# 3-Aminoglutaric acid

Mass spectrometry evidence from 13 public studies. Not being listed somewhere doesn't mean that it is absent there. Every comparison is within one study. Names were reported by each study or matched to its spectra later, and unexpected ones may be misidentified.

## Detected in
- blood plasma (Bos taurus)	1 study
- uterine fluid (Bos taurus)	1 study
- ileum (Canis lupus familiaris)	1 study
- colon (Canis lupus familiaris)	1 study
- feces (Felis catus)	1 study
- feces (Homo sapiens)	1 study
- juvenile (Metacarcinus magister)	1 study
- kidney (Mus musculus)	1 study
- liver (Mus musculus)	1 study
- lung (Mus musculus)	1 study
- blood serum (Mus musculus)	1 study
- blood serum (Mus musculus with Pseudomonas aeruginosa)	1 study
- cecal contents (Mus musculus with Bacteroides thetaiotaomicron with Clostridium sporogenes with Escherichia coli)	1 study
- cecal contents (Mus musculus with Bacteroides thetaiotaomicron with Clostridium sporogenes with Escherichia coli with Clostridioides difficile)	1 study
- heart ventricle (Mus musculus)	1 study
- skeletal muscle (Mus musculus)	1 study
- subcutaneous adipose tissue (Mus musculus)	1 study
- duodenum (Rattus norvegicus)	1 study
- ileum (Rattus norvegicus)	1 study
- feces (Sus scrofa)	1 study
- feces (Sus scrofa with Escherichia coli)	1 study

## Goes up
- toxin-deficient C. difficile R20291 infection vs uninfected, in cecal contents of gnotobiotic Swiss Webster mice colonized with B. thetaiotaomicron, C. sporogenes and E. coli: 2.8× (n=4)
- CSF1-Fc vs saline, both fed, in liver of adult male C57BL/6J mice: 2× (n=4)
- CSF1-Fc vs saline, both after 24 h fast, in liver of adult male C57BL/6J mice: 1.7× (n=4)

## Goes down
- wild-type vs toxin-deficient C. difficile R20291 infection, in cecal contents of gnotobiotic Swiss Webster mice colonized with B. thetaiotaomicron, C. sporogenes and E. coli: 4.9× (n=5)